Title: Lipid species in cultured human HEK293 cells by negative-ion LC-MS/MS

Human embryonic kidney HEK293 cells were grown in high-glucose DMEM with fetal bovine serum, washed, and their lipids extracted with a chloroform–methanol–water mixture. The extracts were separated by reversed-phase liquid chromatography and analysed on a quadrupole time-of-flight instrument in negative ion mode. Lipids were annotated with MS-DIAL 4, software that matches retention time and fragmentation spectra against a reference library covering over a hundred lipid subclasses.

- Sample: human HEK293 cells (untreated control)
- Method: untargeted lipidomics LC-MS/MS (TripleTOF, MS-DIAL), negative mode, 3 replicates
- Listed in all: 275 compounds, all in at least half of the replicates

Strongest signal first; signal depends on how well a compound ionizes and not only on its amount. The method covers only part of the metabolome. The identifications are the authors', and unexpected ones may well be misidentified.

- PC 16:0_16:1
- PC 16:0_18:1
- FA 16:0
- Cer 18:1;O2/24:0
- PI 16:0_18:1
- Cer 18:1;O2/24:1
- FA 18:0
- FA 18:1
- PE 16:0_18:1
- Cer 18:1;O2/16:0
- PC 16:1_18:1
- PI 18:0_20:4
- PC 18:1_18:1
- PE O-16:1/22:6
- PC 14:0_16:0
- PE 18:1_18:1
- PC O-16:0/18:1
- PE 18:0_18:1
- PI 18:1_18:1
- HexCer 18:1;O2/24:0
- PE 18:0_20:4
- PI 18:0_20:3
- PC 14:0_16:1
- PC O-16:0/16:1
- PS 18:0_18:1
- PE O-16:1/18:1
- PC 16:0_16:0
- PI 18:1_20:3
- PG 16:0_18:1
- PC O-16:0/16:0
- PI 18:0_18:1
- PC 18:0_18:1
- HexCer 18:1;O2/16:0
- PI 18:1_20:4
- PC 16:1_16:1
- PE 18:0_22:6
- Cer 18:1;O2/22:0
- PE 16:0_16:1
- PE 18:1_20:4
- PC 16:0_17:1
- PE 16:1_18:1
- PI 16:1_18:1
- PC 14:0_14:0
- FA 14:0
- PI 16:0_20:3
- PI 16:0_20:4
- FA 16:1
- PE 18:0_20:5
- PI 16:0_16:1
- PE 18:0_20:3
- PS 16:0_18:1
- PE 18:0_22:5
- PC O-18:1/18:1
- PC O-16:0/14:0
- Cer 18:1;O2/23:0
- PC O-24:1/16:0
- PC 16:0_20:4
- PE 16:0_20:4
- PC O-18:0/16:0
- PC 18:1_20:4
- PI O-16:0/22:5
- PE 18:1_20:5
- PI 18:0_20:2
- PC O-16:1/18:1
- PC 18:1_18:2
- PG 18:0_18:1
- PC 17:1_18:1
- PE O-22:1/20:4
- PC 17:0_18:1
- Cer 18:2;O2/16:0
- PE O-18:2/16:1
- Cer 18:1;O2/14:0
- PE O-18:2/20:5
- PC O-18:0/18:1
- PC O-18:1/16:1
- PC 15:0_16:0
- Cer 18:1;O2/18:0
- PE 16:0_22:6
- PC O-16:0/22:1
- PE 18:1_22:5
- PC 16:0_20:5
- PE 18:1_18:2
- PC O-16:0/20:4
- PS 18:1_18:1
- PC O-22:0/16:0
- PC 15:0_16:1
- PI 18:1_18:2
- PC O-16:1/16:0
- PC 18:1_22:6
- PE 17:0_18:1
- PS 18:0_22:6
- HexCer 18:1;O2/24:1
- PE O-18:2/22:1
- PE 22:0_18:1
- PC O-16:1/16:1
- PI 17:0_20:3
- PE O-16:1/24:6
- PS 18:0_22:5
- PI 17:0_18:1
- PC O-16:0/20:3
- PC O-22:1/18:1
- PC 16:0_18:0
- PC O-24:1/18:1
- PC O-16:0/22:6
- PC 18:1_20:5
- FA 20:4
- LPI 18:0
- PE 16:0_20:5
- PE O-17:1/22:6
- PC 14:0_15:0
- PI O-16:0/20:4
- PI O-18:1/16:0
- FA 20:1
- PE 24:0_18:1
- PI O-16:0/22:6
- PI 18:0_22:5
- PI 18:0_22:6
- PC 18:1_20:1
- PC 16:1_17:1
- PE 18:1_24:1
- PG 18:1_20:2
- FA 22:5
- PC O-16:0/22:5
- PC 18:0_20:4
- GM3 34:1;O2
- PE 16:0_17:1
- FA 15:0
- PS 16:0_16:1
- PC 16:1_18:2
- PC O-16:0/15:0
- PI 14:1_18:1
- PE 16:1_16:1
- PE O-17:1/20:4
- HexCer 18:1;O2/22:0
- PI 17:0_20:4
- PG 16:0_16:0
- PE 18:1_20:3
- PG 16:1_18:1
- PE 18:1_20:1
- PC O-16:0/20:5
- FA 20:5
- PC 18:1_22:5
- PE 17:1_18:1
- FA 24:0
- Cer 18:2;O2/24:1
- PC 16:0_17:0
- Cer 18:1;O2/26:1
- HexCer 18:1;O2/23:0
- PI 18:1_20:5
- PC 18:1_20:3
- PI 16:0_16:0
- PS 18:0_20:3
- LPI 18:1
- PC 18:0_20:3
- PC O-18:1/20:3
- PI 16:0_17:1
- PC O-20:0/16:0
- Cer 18:2;O2/18:0
- Cer 18:2;O2/25:0
- PC O-18:1/22:6
- PG 16:0_16:1
- PG 18:1_18:2
- Cer 18:1;O2/25:0
- PS 16:1_18:1
- HexCer 36:1;O2
- PI O-18:1/22:5
- PE 16:0_16:0
- PI 16:0_20:5
- Cer 17:1;O2/16:0
- PE O-20:1/22:5
- PC 16:1_18:3
- PC O-16:1/20:4
- PC O-16:0/22:2
- PI 16:0_22:6
- PC 18:1_20:2
- PI 39:3
- FA 24:1
- PC 16:1_20:5
- FA 20:2
- PC O-17:1/16:1
- Cer 20:2;O2/21:0
- PS 18:0_20:4
- PE 17:0_20:4
- PI O-18:0/20:4
- HexCer 18:1;O2/14:0
- PE 14:0_16:0
- PC O-18:1/20:5
- PI 18:1_22:6
- PG 20:2_22:6
- PC O-18:0/20:4
- PI 18:1_22:5
- PC 18:0_22:6
- PC 18:1_24:1
- PE 16:1_18:2
- Cer 18:1;O2/26:0
- PC O-16:0/18:3
- PE O-17:1/20:3
- PC 16:1_16:2
- PC 14:0_16:2
- PE O-18:2/20:1
- PC O-24:0/18:1
- LPS 18:0
- PE 18:0_22:4
- PS 18:0_20:2
- SHexCer 34:1;O2
- PI O-16:0/16:0
- FA 22:1
- PE 14:0_16:1
- PE 24:0_20:4
- PG 18:1_20:3
- PE O-17:1/22:5
- PC 18:1_19:1
- PE O-18:2/24:6
- PE O-16:1/17:1
- Cer 18:2;O2/14:0
- PI 16:1_18:2
- Cer 18:1;O2/17:0
- Cer 18:1;O2/20:0
- HexCer 18:2;O2/16:0
- PC 39:0
- PC O-16:1/22:6
- PC 22:0_18:1
- PS 22:0_18:1
- PE O-17:1/20:5
- Cer 18:2;O2/22:0
- PE 18:1_22:1
- Cer 18:0;O2/16:0
- PI O-16:0/16:1
- PS 20:0_18:1
- LPI 16:0
- PE 18:0_24:6
- PS 18:0_22:4
- PE O-18:0/18:1
- FA 22:4
- PE O-24:2/20:4
- PC 14:0_14:1
- HexCer 38:1;O2
- PG 16:0_22:6
- PI O-18:0/22:5
- PI 18:1_22:3
- PE 16:0_18:0
- PC O-17:0/18:1
- FA 14:1
- PC O-16:0/22:3
- PC 14:0_20:5
- PE 16:1_17:1
- PI O-18:0/22:6
- PG 18:1_20:1
- PS 18:1_22:1
- PI O-18:1/22:6
- FA 24:6
- Cer 18:1;O2/22:1
- PC O-24:1/20:4
- PE O-17:1/18:1
- PC O-18:0/22:6
- FA 26:1
- LPG 18:1
- PC 24:0_18:1
- LPI 20:3
- HexCer 43:2;O3
- FA 19:1
- PI O-16:0/20:5
- PE 16:1_20:5
- HexCer 18:2;O2/24:1
- PC O-18:1/22:5
- PE 18:0_22:3
- PI 16:0_14:1
- HexCer 44:1;O2
- PE 20:0_18:1
- LPI 20:4
- PC 20:0_18:1
- PC O-18:0/22:5
- FA 26:0
- FA 22:2
- PC 20:4_22:5

Palmitate-containing glycerophospholipids lead the list, led by PC 16:0_16:1 and PC 16:0_18:1, together with arachidonate-containing PI 18:0_20:4 and PE 18:0_20:4. Free palmitic, stearic and oleic acids rank high, as do very-long-chain ceramides such as Cer 18:1;O2/24:0 and 24:1. Signal in negative mode depends strongly on how well each lipid class ionizes, so intensities are better compared within a class than between classes.